# A0A8W4FGT8 (HNRNPH1), Sus scrofa

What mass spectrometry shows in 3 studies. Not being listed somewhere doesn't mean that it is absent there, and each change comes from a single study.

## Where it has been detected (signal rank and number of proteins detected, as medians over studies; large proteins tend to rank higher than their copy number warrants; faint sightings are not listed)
  pancreas; #140 of 6000 (1 study)
  lung; #190 of 6100 (1 study)
  cerebral cortex; #2700 of 4600 (1 study)
  caudate nucleus; #3100 of 5100 (1 study)